cana (CENP-ana, isoform A) in Drosophila melanogaster

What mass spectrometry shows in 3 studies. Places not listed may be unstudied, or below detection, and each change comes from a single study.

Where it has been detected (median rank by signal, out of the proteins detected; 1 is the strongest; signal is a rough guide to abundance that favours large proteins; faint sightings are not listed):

testis; rank 1400 of 5700 (1 study)
head; rank 2400 of 3800 (1 study)

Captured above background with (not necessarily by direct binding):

MIM-Emerald pull-down vs yw control pull-down — anti-GFP pull-downs from salivary glands of third instar Drosophila melanogaster larvae — 8.2-fold (n=4)